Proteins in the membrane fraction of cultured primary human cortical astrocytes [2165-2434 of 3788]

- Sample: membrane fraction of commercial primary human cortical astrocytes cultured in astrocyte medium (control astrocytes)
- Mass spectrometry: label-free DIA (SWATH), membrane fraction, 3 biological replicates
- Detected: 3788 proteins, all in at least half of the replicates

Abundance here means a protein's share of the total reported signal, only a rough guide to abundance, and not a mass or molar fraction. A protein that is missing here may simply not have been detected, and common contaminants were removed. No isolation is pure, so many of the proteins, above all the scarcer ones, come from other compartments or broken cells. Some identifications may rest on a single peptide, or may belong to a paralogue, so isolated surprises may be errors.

Bleomycin hydrolase (BLMH) [Q13867]: 56 ppm; Collagen triple helix repeat-containing protein 1 (CTHRC1) [Q96CG8]: 56 ppm; DnaJ homolog subfamily C member 7 (DNAJC7) [Q99615]: 56 ppm; Heat shock 70 kDa protein 13 (HSPA13) [P48723]: 56 ppm; Branched-chain-amino-acid aminotransferase, cytosolic (BCAT1) [P54687]: 56 ppm, found in 2 of 3; Corrinoid adenosyltransferase MMAB (MMAB) [Q96EY8]: 56 ppm; Carnitine O-palmitoyltransferase 2, mitochondrial (CPT2) [P23786]: 56 ppm; Phostensin (PPP1R18) [Q6NYC8]: 56 ppm; Serine/threonine-protein kinase VRK1 (VRK1) [Q99986]: 56 ppm; ER membrane protein complex subunit 8 (EMC8) [O43402]: 56 ppm, found in 2 of 3; Urokinase-type plasminogen activator (PLAU) [P00749]: 56 ppm; Armadillo repeat-containing X-linked protein 1 (ARMCX1) [Q9P291]: 56 ppm; Probable ATP-dependent RNA helicase DDX20 (DDX20) [Q9UHI6]: 56 ppm.
SUMO-activating enzyme subunit 2 (UBA2) [Q9UBT2]: 56 ppm; PC4 and SFRS1-interacting protein (PSIP1) [O75475]: 56 ppm; SWI/SNF complex subunit SMARCC2 (SMARCC2) [Q8TAQ2]: 55 ppm; LRP chaperone MESD (MESD) [Q14696]: 55 ppm; Armadillo repeat-containing X-linked protein 3 (ARMCX3) [Q9UH62]: 55 ppm; Torsin-2A (TOR2A) [Q5JU69]: 55 ppm; Medium-chain acyl-CoA ligase ACSF2, mitochondrial (ACSF2) [Q96CM8]: 55 ppm; Glutathione synthetase (GSS) [P48637]: 55 ppm; Dihydropteridine reductase (QDPR) [P09417]: 55 ppm; Ribose-phosphate pyrophosphokinase 2 (PRPS2) [P11908]: 55 ppm; Rab-like protein 3 (RABL3) [Q5HYI8]: 55 ppm; Alpha-ketoglutarate dehydrogenase component 4 (KGD4) [P82909]: 54 ppm; NADH dehydrogenase [ubiquinone] 1 beta subcomplex subunit 7 (NDUFB7) [P17568]: 54 ppm.
Regulator of G-protein signaling 20 (RGS20) [O76081]: 54 ppm; DnaJ homolog subfamily C member 8 (DNAJC8) [O75937]: 54 ppm; Dimethyladenosine transferase (DIMT1) [Q9UNQ2]: 54 ppm; Peptidyl-prolyl cis-trans isomerase NIMA-interacting 4 (PIN4) [Q9Y237]: 54 ppm; Exportin-1 (XPO1) [O14980]: 54 ppm; Protein transport protein Sec23B (SEC23B) [Q15437]: 54 ppm; Homer protein homolog 3 (HOMER3) [Q9NSC5]: 54 ppm, found in 2 of 3; Chondroitin sulfate glucuronyltransferase (CHPF2) [Q9P2E5]: 54 ppm, found in 2 of 3; Serine/threonine-protein kinase TAO3 (TAOK3) [Q9H2K8]: 54 ppm; U6 snRNA-associated Sm-like protein LSm4 (LSM4) [Q9Y4Z0]: 54 ppm; Aspartate aminotransferase, cytoplasmic (GOT1) [P17174]: 54 ppm; 2-oxoisovalerate dehydrogenase subunit alpha, mitochondrial (BCKDHA) [P12694]: 54 ppm; Guanine nucleotide-exchange factor SEC12 (PREB) [Q9HCU5]: 54 ppm.
COP9 signalosome complex subunit 2 (COPS2) [P61201]: 54 ppm; NADH dehydrogenase [ubiquinone] 1 subunit C2 (NDUFC2) [O95298]: 54 ppm, found in 2 of 3; Ubiquitin-conjugating enzyme E2 D1 (UBE2D1/UBE2D4) [P51668]: 54 ppm, found in 2 of 3; General transcription factor II-I (GTF2I) [P78347]: 54 ppm; Mechanosensitive cation channel TMEM63B (TMEM63B) [Q5T3F8]: 54 ppm, found in 2 of 3; Arfaptin-1 (ARFIP1) [P53367]: 54 ppm, found in 2 of 3; Mannosyl-oligosaccharide 1,2-alpha-mannosidase IA (MAN1A1) [P33908]: 54 ppm; Drebrin-like protein (DBNL) [Q9UJU6]: 54 ppm; Flap endonuclease 1 (FEN1) [P39748]: 54 ppm; E3 ubiquitin-protein ligase SMURF1 (SMURF1) [Q9HCE7]: 54 ppm; Heme oxygenase 1 (HMOX1) [P09601]: 54 ppm; Interferon-induced transmembrane protein 3 (IFITM3) [Q01628]: 53 ppm; Sorting nexin-27 (SNX27) [Q96L92]: 53 ppm.
Cysteine--tRNA ligase, cytoplasmic (CARS1) [P49589]: 53 ppm; Transcriptional enhancer factor TEF-1 (TEAD1) [P28347]: 53 ppm, found in 2 of 3; Follistatin-related protein 1 (FSTL1) [Q12841]: 53 ppm; Protein O-glucosyltransferase 3 (POGLUT3) [Q7Z4H8]: 53 ppm; V-type proton ATPase subunit G 1 (ATP6V1G1) [O75348]: 53 ppm; Protein phosphatase 1 regulatory subunit 12A (PPP1R12A) [O14974]: 53 ppm; Probable N-acetyltransferase 14 (NAT14) [Q8WUY8]: 53 ppm, found in 2 of 3; Tyrosine-protein kinase Fyn (FYN) [P06241]: 53 ppm; Ras-related GTP-binding protein A (RRAGA) [Q7L523]: 53 ppm; Centrosomal protein of 41 kDa (CEP41) [Q9BYV8]: 53 ppm, found in 2 of 3; Threonine--tRNA ligase, mitochondrial (TARS2) [Q9BW92]: 53 ppm; Squalene monooxygenase (SQLE) [Q14534]: 53 ppm; Ankyrin repeat domain-containing protein 13A (ANKRD13A) [Q8IZ07]: 53 ppm.
Torsin-1A-interacting protein 1 (TOR1AIP1) [Q5JTV8]: 53 ppm; Nuclear pore complex protein Nup93 (NUP93) [Q8N1F7]: 52 ppm; RNA-binding protein 12 (RBM12) [Q9NTZ6]: 52 ppm; Calcineurin B homologous protein 1 (CHP1) [Q99653]: 52 ppm; CCR4-NOT transcription complex subunit 1 (CNOT1) [A5YKK6]: 52 ppm; Cytoplasmic FMR1-interacting protein 2 (CYFIP2) [Q96F07]: 52 ppm; Omega-amidase NIT2 (NIT2) [Q9NQR4]: 52 ppm; BAR/IMD domain-containing adapter protein 2 (BAIAP2) [Q9UQB8]: 52 ppm; Tenascin (TNC) [P24821]: 52 ppm; Sorbin and SH3 domain-containing protein 2 (SORBS2) [O94875]: 52 ppm; Galactosylgalactosylxylosylprotein 3-beta-glucuronosyltransferase 3 (B3GAT3) [O94766]: 52 ppm; Sodium- and chloride-dependent taurine transporter (SLC6A6) [P31641]: 52 ppm; Replication factor C subunit 5 (RFC5) [P40937]: 52 ppm.
Vacuolar protein sorting-associated protein 4A (VPS4A) [Q9UN37]: 52 ppm; Ras GTPase-activating protein 3 (RASA3) [Q14644]: 52 ppm; Large subunit GTPase 1 homolog (LSG1) [Q9H089]: 52 ppm; Arylsulfatase A (ARSA) [P15289]: 52 ppm; Probable ATP-dependent RNA helicase DDX46 (DDX46) [Q7L014]: 52 ppm; Soluble calcium-activated nucleotidase 1 (CANT1) [Q8WVQ1]: 52 ppm, found in 2 of 3; Cystine/glutamate transporter (SLC7A11) [Q9UPY5]: 52 ppm, found in 2 of 3; Protein phosphatase 3 catalytic subunit alpha (PPP3CA) [Q08209]: 52 ppm; Metaxin-1 (MTX1) [Q13505]: 51 ppm; Multiple inositol polyphosphate phosphatase 1 (MINPP1) [Q9UNW1]: 51 ppm; Glutamyl-tRNA(Gln) amidotransferase subunit B, mitochondrial (GATB) [O75879]: 51 ppm; DNA (cytosine-5)-methyltransferase 1 (DNMT1) [P26358]: 51 ppm; Selenoprotein H (SELENOH) [Q8IZQ5]: 51 ppm.
E3 ubiquitin-protein ligase synoviolin (SYVN1) [Q86TM6]: 51 ppm, found in 2 of 3; Rap1 GTPase-GDP dissociation stimulator 1 (RAP1GDS1) [P52306]: 51 ppm; Serine/arginine-rich splicing factor 10 (SRSF10) [O75494]: 51 ppm; Glia maturation factor beta (GMFB) [P60983]: 51 ppm; Cytochrome c oxidase assembly factor 3 homolog, mitochondrial (COA3) [Q9Y2R0]: 51 ppm, found in 2 of 3; Major prion protein (PRNP) [P04156]: 51 ppm; Probable E3 ubiquitin-protein ligase HERC4 (HERC4) [Q5GLZ8]: 51 ppm; Phosphoribosylformylglycinamidine synthase (PFAS) [O15067]: 51 ppm; Quinone oxidoreductase PIG3 (TP53I3) [Q53FA7]: 51 ppm; Chromobox protein homolog 5 (CBX5) [P45973]: 51 ppm, found in 2 of 3; AMP deaminase 2 (AMPD2) [Q01433]: 51 ppm; Rho guanine nucleotide exchange factor 2 (ARHGEF2) [Q92974]: 51 ppm; Protein MIX23 (MIX23) [Q4VC31]: 51 ppm.
Ribosome biogenesis regulatory protein homolog (RRS1) [Q15050]: 51 ppm, found in 2 of 3; Peroxisomal acyl-coenzyme A oxidase 3 (ACOX3) [O15254]: 51 ppm; Piezo-type mechanosensitive ion channel component 1 (PIEZO1) [Q92508]: 51 ppm; Serine incorporator 1 (SERINC1) [Q9NRX5]: 51 ppm; Transmembrane 7 superfamily member 3 (TM7SF3) [Q9NS93]: 50 ppm; Dolichyl-phosphate beta-glucosyltransferase (ALG5) [Q9Y673]: 50 ppm; Phosphatidylserine lipase ABHD16A (ABHD16A) [O95870]: 50 ppm; S-phase kinase-associated protein 1 (SKP1) [P63208]: 50 ppm, found in 2 of 3; Selenoprotein F (SELENOF) [O60613]: 50 ppm, found in 2 of 3; Thyrotropin-releasing hormone-degrading ectoenzyme (TRHDE) [Q9UKU6]: 50 ppm, found in 2 of 3; Proton-coupled zinc antiporter SLC30A1 (SLC30A1) [Q9Y6M5]: 50 ppm; Neuromodulin (GAP43) [P17677]: 50 ppm, found in 2 of 3; Transformer-2 protein homolog beta (TRA2B) [P62995]: 50 ppm, found in 2 of 3.
RNA-binding protein 4 (RBM4) [Q9BWF3]: 50 ppm; 2-oxoadipate dehydrogenase complex component E1 (DHTKD1) [Q96HY7]: 50 ppm; Peroxisomal membrane protein PEX16 (PEX16) [Q9Y5Y5]: 50 ppm, found in 2 of 3; Splicing factor 1 (SF1) [Q15637]: 50 ppm; ATP-dependent DNA/RNA helicase DHX36 (DHX36) [Q9H2U1]: 50 ppm; AP-3 complex subunit mu-1 (AP3M1) [Q9Y2T2]: 50 ppm; Recombining binding protein suppressor of hairless (RBPJ) [Q06330]: 50 ppm, found in 2 of 3; Sodium-coupled neutral amino acid symporter 1 (SLC38A1) [Q9H2H9]: 50 ppm; Integrin alpha-4 (ITGA4) [P13612]: 50 ppm; Protein disulfide isomerase CRELD1 (CRELD1) [Q96HD1]: 50 ppm; Liprin-beta-1 (PPFIBP1) [Q86W92]: 50 ppm; D-aminoacyl-tRNA deacylase 1 (DTD1) [Q8TEA8]: 50 ppm; RNA-binding protein RO60 (RO60) [P10155]: 50 ppm.
ARF GTPase-activating protein GIT2 (GIT2) [Q14161]: 50 ppm, found in 2 of 3; Stearoyl-CoA desaturase 5 (SCD5) [Q86SK9]: 50 ppm; NADH dehydrogenase [ubiquinone] 1 alpha subcomplex subunit 11 (NDUFA11) [Q86Y39]: 49 ppm; Protein mono-ADP-ribosyltransferase PARP4 (PARP4) [Q9UKK3]: 49 ppm; ER membrane protein complex subunit 4 (EMC4) [Q5J8M3]: 49 ppm; 60S ribosome subunit biogenesis protein NIP7 homolog (NIP7) [Q9Y221]: 49 ppm; Peroxisomal bifunctional enzyme (EHHADH) [Q08426]: 49 ppm, found in 2 of 3; MYG1 exonuclease (MYG1) [Q9HB07]: 49 ppm; Intercellular adhesion molecule 1 (ICAM1) [P05362]: 49 ppm; EF-hand domain-containing protein D2 (EFHD2) [Q96C19]: 49 ppm; Caspase-3 (CASP3) [P42574]: 49 ppm; Ubiquitin-conjugating enzyme E2 E3 (UBE2E3/UBE2E2) [Q969T4]: 49 ppm; Inositol monophosphatase 1 (IMPA1) [P29218]: 49 ppm.
Replication factor C subunit 4 (RFC4) [P35249]: 49 ppm; Methionine adenosyltransferase 2 subunit beta (MAT2B) [Q9NZL9]: 49 ppm; Glucose-6-phosphatase 3 (G6PC3) [Q9BUM1]: 49 ppm; Protein YIF1A (YIF1A) [O95070]: 49 ppm; Long-chain fatty acid transport protein 4 (SLC27A4) [Q6P1M0]: 49 ppm; Ankyrin repeat and LEM domain-containing protein 2 (ANKLE2) [Q86XL3]: 49 ppm, found in 2 of 3; Dehydrogenase/reductase SDR family member 4 (DHRS4) [Q9BTZ2]: 49 ppm, found in 2 of 3; Methylsterol monooxygenase 1 (MSMO1) [Q15800]: 49 ppm; Tyrosine-protein phosphatase non-receptor type 23 (PTPN23) [Q9H3S7]: 48 ppm, found in 2 of 3; Nucleoporin NDC1 (NDC1) [Q9BTX1]: 48 ppm, found in 2 of 3; Vitamin K-dependent gamma-carboxylase (GGCX) [P38435]: 48 ppm; Cyclin-Y (CCNY) [Q8ND76]: 48 ppm; Neuronal growth regulator 1 (NEGR1) [Q7Z3B1]: 48 ppm.
Tumor necrosis factor receptor superfamily member 10B (TNFRSF10B) [O14763]: 48 ppm; Acyl-CoA-binding domain-containing protein 5 (ACBD5) [Q5T8D3]: 48 ppm; Asparagine synthetase [glutamine-hydrolyzing] (ASNS) [P08243]: 48 ppm; Receptor-type tyrosine-protein phosphatase alpha (PTPRA) [P18433]: 48 ppm; Large ribosomal subunit protein mL65 (MRPS30) [Q9NP92]: 48 ppm, found in 2 of 3; Adenylyl cyclase-associated protein 2 (CAP2) [P40123]: 48 ppm; Basement membrane-specific heparan sulfate proteoglycan core protein (HSPG2) [P98160]: 48 ppm; SCY1-like protein 2 (SCYL2) [Q6P3W7]: 48 ppm; DNA replication licensing factor MCM7 (MCM7) [P33993]: 48 ppm; DNA-directed RNA polymerases I, II, and III subunit RPABC1 (POLR2E) [P19388]: 48 ppm; Cyclin-Y-like protein 1 (CCNYL1) [Q8N7R7]: 48 ppm; Casein kinase II subunit alpha (CSNK2A1) [P68400]: 48 ppm; Fatty acid-binding protein, heart (FABP3) [P05413]: 48 ppm.
Transcriptional activator protein Pur-alpha (PURA) [Q00577]: 48 ppm, found in 2 of 3; Coiled-coil and C2 domain-containing protein 1A (CC2D1A) [Q6P1N0]: 48 ppm; Platelet-activating factor acetylhydrolase IB subunit alpha1 (PAFAH1B3) [Q15102]: 48 ppm; Serine/threonine-protein kinase Nek6 (NEK6) [Q9HC98]: 48 ppm; Protein NOXP20 (FAM114A1) [Q8IWE2]: 47 ppm; Calcium/calmodulin-dependent protein kinase type II subunit gamma (CAMK2G) [Q13555]: 47 ppm; Acyl-coenzyme A thioesterase 1 (ACOT1) [Q86TX2]: 47 ppm; 28S rRNA (cytosine(4447)-C(5))-methyltransferase (NOP2) [P46087]: 47 ppm; Ubiquitin recognition factor in ER-associated degradation protein 1 (UFD1) [Q92890]: 47 ppm; Signal recognition particle subunit SRP72 (SRP72) [O76094]: 47 ppm; Fibroblast growth factor 2 (FGF2) [P09038]: 47 ppm; Gamma-enolase (ENO2) [P09104]: 47 ppm; Lysocardiolipin acyltransferase 1 (LCLAT1) [Q6UWP7]: 47 ppm, found in 2 of 3.
ER membrane protein complex subunit 5 (MMGT1) [Q8N4V1]: 47 ppm; Phospholipid scramblase 1 (PLSCR1) [O15162]: 47 ppm; Hydroxyacylglutathione hydrolase, mitochondrial (HAGH) [Q16775]: 47 ppm; Rac GTPase-activating protein 1 (RACGAP1) [Q9H0H5]: 47 ppm; Endoplasmic reticulum lectin 1 (ERLEC1) [Q96DZ1]: 47 ppm; Cytochrome c oxidase subunit 5A, mitochondrial (COX5A) [P20674]: 47 ppm, found in 2 of 3; Chloride channel CLIC-like protein 1 (CLCC1) [Q96S66]: 47 ppm; Ribosome biogenesis protein BOP1 (BOP1) [Q14137]: 47 ppm, found in 2 of 3; KH domain-containing RNA-binding protein QKI (QKI) [Q96PU8]: 47 ppm; Protein YIPF4 (YIPF4) [Q9BSR8]: 47 ppm; Prolyl endopeptidase (PREP) [P48147]: 47 ppm; COP9 signalosome complex subunit 8 (COPS8) [Q99627]: 47 ppm; Chromodomain-helicase-DNA-binding protein 4 (CHD4) [Q14839]: 47 ppm.
cAMP-dependent protein kinase type II-alpha regulatory subunit (PRKAR2A) [P13861]: 47 ppm; Guided entry of tail-anchored proteins factor 1 (GET1) [O00258]: 47 ppm; Protein arginine methyltransferase NDUFAF7, mitochondrial (NDUFAF7) [Q7L592]: 47 ppm, found in 2 of 3; Mitochondrial 10-formyltetrahydrofolate dehydrogenase (ALDH1L2) [Q3SY69]: 47 ppm; Probable ATP-dependent RNA helicase DDX47 (DDX47) [Q9H0S4]: 47 ppm; BUB3-interacting and GLEBS motif-containing protein ZNF207 (ZNF207) [O43670]: 47 ppm; Guanine nucleotide-binding protein G(i) subunit alpha-1 (GNAI1) [P63096]: 47 ppm; Mitochondrial ribonuclease P catalytic subunit (PRORP) [O15091]: 46 ppm; Structural maintenance of chromosomes protein 1A (SMC1A) [Q14683]: 46 ppm, found in 2 of 3; Frizzled-7 (FZD7) [O75084]: 46 ppm; Methylcrotonoyl-CoA carboxylase subunit alpha, mitochondrial (MCCC1) [Q96RQ3]: 46 ppm; NADH dehydrogenase [ubiquinone] 1 beta subcomplex subunit 6 (NDUFB6) [O95139]: 46 ppm; Acyl-CoA synthetase short-chain family member 3, mitochondrial (ACSS3) [Q9H6R3]: 46 ppm.
Threonine synthase-like 1 (THNSL1) [Q8IYQ7]: 46 ppm; BTB/POZ domain-containing protein KCTD12 (KCTD12) [Q96CX2]: 46 ppm; D-glutamate cyclase, mitochondrial (DGLUCY) [Q7Z3D6]: 46 ppm, found in 2 of 3; Ras-related protein Rab-22A (RAB22A) [Q9UL26]: 46 ppm; 5-hydroxymethyl-dUMP N-hydrolase (DNPH1) [O43598]: 46 ppm; Glutamine--fructose-6-phosphate aminotransferase [isomerizing] 1 (GFPT1) [Q06210]: 46 ppm; Leucine zipper protein 1 (LUZP1) [Q86V48]: 46 ppm; Phosphatidate cytidylyltransferase, mitochondrial (TAMM41) [Q96BW9]: 46 ppm, found in 2 of 3; Prostaglandin reductase 1 (PTGR1) [Q14914]: 46 ppm; Protein JTB (JTB) [O76095]: 46 ppm, found in 2 of 3; Cysteine and histidine-rich domain-containing protein 1 (CHORDC1) [Q9UHD1]: 46 ppm; Sterol 26-hydroxylase, mitochondrial (CYP27A1) [Q02318]: 46 ppm; CXADR-like membrane protein (CLMP) [Q9H6B4]: 46 ppm.
Agrin (AGRN) [O00468]: 46 ppm; Vacuolar protein sorting-associated protein 26B (VPS26B) [Q4G0F5]: 46 ppm; Gamma-aminobutyric acid receptor-associated protein-like 2 (GABARAPL2) [P60520]: 46 ppm; AP-1 complex subunit sigma-1A (AP1S1) [P61966]: 46 ppm; Cullin-4A (CUL4A) [Q13619]: 45 ppm; Derlin-2 (DERL2) [Q9GZP9]: 45 ppm, found in 2 of 3; Bcl-2-like protein 1 (BCL2L1) [Q07817]: 45 ppm; Pseudouridylate synthase 1 homolog (PUS1) [Q9Y606]: 45 ppm; Large ribosomal subunit protein bL35m (MRPL35) [Q9NZE8]: 45 ppm; FAST kinase domain-containing protein 2, mitochondrial (FASTKD2) [Q9NYY8]: 45 ppm; Proteasomal ubiquitin receptor ADRM1 (ADRM1) [Q16186]: 45 ppm; Polypeptide N-acetylgalactosaminyltransferase 5 (GALNT5) [Q7Z7M9]: 45 ppm, found in 2 of 3; Complex I assembly factor TIMMDC1, mitochondrial (TIMMDC1) [Q9NPL8]: 45 ppm.
Heme-binding protein 1 (HEBP1) [Q9NRV9]: 45 ppm; Rho-related BTB domain-containing protein 3 (RHOBTB3) [O94955]: 45 ppm, found in 2 of 3; 1-phosphatidylinositol 4,5-bisphosphate phosphodiesterase beta-3 (PLCB3) [Q01970]: 45 ppm; Unconventional myosin-Ie (MYO1E) [Q12965]: 45 ppm; Phosphatidylserine synthase 1 (PTDSS1) [P48651]: 45 ppm; Conserved oligomeric Golgi complex subunit 6 (COG6) [Q9Y2V7]: 45 ppm, found in 2 of 3; Atlastin-2 (ATL2) [Q8NHH9]: 45 ppm; 60S ribosomal export protein NMD3 (NMD3) [Q96D46]: 45 ppm; Protein O-glucosyltransferase 2 (POGLUT2) [Q6UW63]: 45 ppm; N-terminal Xaa-Pro-Lys N-methyltransferase 1 (NTMT1) [Q9BV86]: 45 ppm; B-cell receptor-associated protein 29 (BCAP29) [Q9UHQ4]: 45 ppm; Mannose-1-phosphate guanylyltransferase catalytic subunit beta (GMPPB) [Q9Y5P6]: 45 ppm; Serine beta-lactamase-like protein LACTB, mitochondrial (LACTB) [P83111]: 45 ppm, found in 2 of 3.
Coatomer subunit epsilon (COPE) [O14579]: 45 ppm; WW domain-binding protein 2 (WBP2) [Q969T9]: 45 ppm; Exocyst complex component 3 (EXOC3) [O60645]: 45 ppm; Protein cholesin (CHLSN) [Q9BRJ6]: 45 ppm; 5'-AMP-activated protein kinase catalytic subunit alpha-1 (PRKAA1) [Q13131]: 45 ppm; Iron-sulfur cluster assembly enzyme ISCU (ISCU) [Q9H1K1]: 45 ppm; Protein phosphatase methylesterase 1 (PPME1) [Q9Y570]: 45 ppm; Pyruvate dehydrogenase phosphatase regulatory subunit, mitochondrial (PDPR) [Q8NCN5]: 45 ppm; Transcription elongation factor A protein 1 (TCEA1) [P23193]: 45 ppm; SPRY domain-containing protein 7 (SPRYD7) [Q5W111]: 44 ppm; Inosine triphosphate pyrophosphatase (ITPA) [Q9BY32]: 44 ppm; Zinc finger FYVE domain-containing protein 21 (ZFYVE21) [Q9BQ24]: 44 ppm; Long-chain fatty acid transport protein 1 (SLC27A1) [Q6PCB7]: 44 ppm.
Beta-1-syntrophin (SNTB1) [Q13884]: 44 ppm, found in 2 of 3; Tensin-1 (TNS1) [Q9HBL0]: 44 ppm, found in 2 of 3; Protein YIPF5 (YIPF5) [Q969M3]: 44 ppm; Neuronal calcium sensor 1 (NCS1) [P62166]: 44 ppm; Vesicle-associated membrane protein 4 (VAMP4) [O75379]: 44 ppm; Charged multivesicular body protein 4b (CHMP4B) [Q9H444]: 44 ppm; Kinesin-like protein KIF1B (KIF1B) [O60333]: 44 ppm; ADP-ribosylation factor-like protein 15 (ARL15) [Q9NXU5]: 44 ppm; Extracellular serine/threonine protein kinase FAM20C (FAM20C) [Q8IXL6]: 44 ppm, found in 2 of 3; E3 ubiquitin-protein ligase ZNF598 (ZNF598) [Q86UK7]: 44 ppm.